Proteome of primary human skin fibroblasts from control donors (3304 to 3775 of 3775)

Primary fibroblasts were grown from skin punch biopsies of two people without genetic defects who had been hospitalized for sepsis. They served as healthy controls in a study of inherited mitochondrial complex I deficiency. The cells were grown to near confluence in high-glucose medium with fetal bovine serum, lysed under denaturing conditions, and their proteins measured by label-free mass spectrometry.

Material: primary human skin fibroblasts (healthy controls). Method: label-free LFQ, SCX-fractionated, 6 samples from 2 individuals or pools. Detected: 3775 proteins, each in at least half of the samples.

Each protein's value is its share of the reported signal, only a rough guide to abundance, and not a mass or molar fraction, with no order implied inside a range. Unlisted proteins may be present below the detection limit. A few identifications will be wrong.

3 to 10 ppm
- AAMDC
- AASS
- ABCC1
- ADAM17
- AGL
- AHR
- ALG5
- ALKBH5
- AP2S1
- APAF1
- APLP2
- ARFIP2
- ARGLU1
- ARHGAP23
- ARID4B
- ARL2
- ATAD3B
- ATE1
- ATG5
- ATG7
- ATP6V1G2
- BNIP1
- BRAP
- BRD3
- BRD8
- BTAF1
- C5orf24
- CAMSAP1
- CAPS
- CCDC32
- CCNA2
- CDC34
- CDC37L1
- CDH13
- CHD3
- CIC
- CLASP2
- CLCC1
- COG1
- COG5
- COL16A1
- COMP
- CSNK1G3/CSNK1G2/CSNK1G1
- CTDP1
- CUL7
- CWF19L1
- CYGB
- DCUN1D3
- DDX41
- DEGS1
- DHX29
- DHX36
- DLC1
- DMAP1
- DNAL1
- DOCK11
- DOK1
- DTWD1
- DUS2
- ECH1
- EEF1A2
- EP400
- ERAL1
- ESF1
- EXOSC2
- FAT1
- FOSL2
- FOXK1
- FYTTD1
- GAS6
- GBP2
- GNA13
- GNL3L
- GOLM1
- GOLPH3L
- GPRIN1
- GTF2E1
- GTF3C1
- HABP4
- HARS2
- HEXA
- HM13
- HSF1
- HSPB2
- IGFBP4
- IGFBP7
- ITGBL1
- JMJD6
- KATNAL1
- KCTD9
- KIF3B
- KIFC1
- KRT10
- LIN54
- MAPK7
- MARK2
- MATN2
- MED10
- MED25
- MEPCE
- METTL3
- MGLL
- MICU2
- MOCS2
- MOGS
- MRFAP1
- MRPL20
- MRPL53
- MRPL54
- MRPS26
- MRPS34
- MTCL2
- MTFR1L
- MTIF2
- MTMR2
- MYO10
- NAA30
- NAGA
- NBN
- NCAM1
- NDUFS6
- NDUFS7
- NECAP1
- NGLY1
- NIF3L1
- NIPSNAP2
- NIT1
- NOM1
- NRBP2
- NSD3
- NSMCE2
- NTAN1
- NUF2
- OSBPL5
- OTUD6B
- PARD3
- PATL1
- PBLD
- PCNT
- PDCL
- PDGFRA
- PDGFRB
- PDRG1
- PI4KA
- PIEZO1
- PITHD1
- PLAU
- PNPLA6
- POLE4
- POLR2D
- POLR2M
- POLR3D
- PPP2R3A
- PPP2R5C
- PPT1
- PRRC2B
- PTPRF
- PTS
- PTTG1IP
- PVR
- QNG1
- QRICH1
- QTRT1
- RAB12
- RAB2B
- RABGAP1L
- RABL2B/RABL2A
- RAI1
- RB1
- RBCK1
- RBM19
- RIN1
- RINT1
- RIPK2
- RIPK3
- RMDN3
- RNF146
- RRAGC/RRAGD
- RXRA
- SAMD1
- SAMHD1
- SAMM50
- SCAF11
- SCFD2
- SDHAF4
- SGO2
- SHOC2
- SLC35A4
- SLC38A2
- SLC44A1
- SMG8
- SPAG5
- SPCS3
- SPEN
- SRFBP1
- SRPX
- STAT5B
- TBC1D17
- TBC1D4
- TBC1D8B
- TCF20
- TCF25
- TERF2
- TERF2IP
- TFE3
- TGFB1
- THSD4
- TMED7
- TMEM87B
- TNRC6B
- TRAPPC12
- TRAPPC5
- TRIM21
- TRIM3
- TRIM56
- TRPV2
- TSC1
- TSC22D2
- TSHZ3
- TTC38
- TTC39C
- TUT4
- UBE2J1
- UBE3C
- UBE4A
- UBE4B
- UBL7
- UBR5
- UIMC1
- URI1
- VEZF1
- VPS16
- VPS25
- VPS39
- VPS51
- WASHC2C
- WDR36
- WDR43
- WDR48
- WDR74
- WDR82
- WIPF2
- YJU2
- ZCCHC3
- ZEB2
- ZFAND6
- ZFYVE1
- ZMYM3
- ZNF143
- ZNF148

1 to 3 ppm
- AIF1L
- AKT2
- ANTXR1
- AOX1
- AP3M2
- APBB2
- APOO
- ARHGEF11
- ARID1B
- ARIH2
- ARMCX2
- ATXN3
- AURKB
- BAG4
- BCL2L1
- BLOC1S3
- C2orf49
- CAAP1
- CAPN5
- CBLL1
- CBS
- CBX8
- CDC123
- CDK17
- CDK6
- CENPE
- CEP170B
- CHCHD1
- CHM
- CKAP2
- CLUH
- CNOT10
- CNOT9
- COG7
- COIL
- COMMD10
- CPSF1
- CTSC
- CYP51A1
- DCXR
- DGCR8
- DHX37
- DHX8
- DNAJC10
- DPYD
- DTNBP1
- EFR3A
- EIF2B4
- ELOA
- EMG1
- EML2
- EMSY
- ERCC6
- EXOSC4
- EXOSC9
- FAP
- FCF1
- FLRT2
- GALM
- GCLC
- GIGYF1
- GK/GK2/GK3
- GLT8D1
- GNG11
- GSK3A
- GTF2H1
- HAUS3
- HCCS
- HLTF
- HSPA4L
- ID1
- IFT25
- IFT81
- IGF1R
- IPO11
- ISCA2
- ITGA11
- ITGA3
- KANK1
- KCTD5
- KIAA1191
- KIF13A
- KIRREL1
- KLC4
- KLF4
- KNOP1
- LLGL1
- LSAMP
- LSG1
- LYRM1
- MAP3K3
- MAPK14
- MARF1
- MBD1
- MCAM
- METTL1
- MGME1
- MICAL3
- MKKS
- MKLN1
- MORC3
- MPP1
- MRAS
- MRPS11
- MRPS16
- MRPS2
- MRTFA
- MSL1
- NAB2
- NAPRT
- NCOR1
- NDUFAF4
- NGEF
- NMT2
- NPEPL1
- NUP37
- NVL
- OAS3
- ODF2
- OPCML
- OS9
- OSBPL2
- PACSIN3
- PALS1
- PC
- PCBD2
- PCCB
- PCDH18
- PCID2
- PCYT2
- PDP1
- PDZD8
- PEX13
- PEX5
- PHF3
- PIMREG
- PKN1
- PLEKHF2
- PMF1
- PMM1
- PPP1R10
- PPP4R3A
- PRKCD
- PRKCE
- PSTPIP2
- PXDN
- RAB11FIP2
- RAB33B
- RAB3IL1
- RALBP1
- RAP2C
- RAPGEF6
- RASSF1
- RBM6
- RCL1
- RCOR3
- RGCC
- RIN3
- RYBP
- S100A2
- SDCCAG8
- SEPTIN5
- SESTD1
- SHPK
- SIRT5
- SKA3
- SLC7A14
- SMAP1
- SNF8
- SPATA18
- STX18
- STX6
- STX8
- SUMF1
- SYPL1
- SYTL2
- TAOK2
- TBC1D2B
- TBCK
- TCEAL1
- TCEAL3/TCEAL6
- TENM3
- TFCP2
- TIMM10B
- TLE3
- TOE1
- TP53BP2
- TRIM65
- TRIP13
- TXNDC15
- TYMP
- UAP1L1
- UEVLD
- UFSP2
- UTP4
- VRK2
- WDR3
- WDR76
- WIPI2
- XIAP
- XPOT
- ZC3H13
- ZDHHC5
- ZER1
- ZNF503
- ZNF574
- ZSCAN18
- ZWILCH

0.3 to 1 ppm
- BAZ1A
- BICRA
- EXD2
- HTT
- INTS3
- NKIRAS1
- POLR1A
- POLR1E
- SPTY2D1
- SSH2
- TAB3
- TOB2
- ZDHHC13

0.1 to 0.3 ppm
- MT2A/MT1G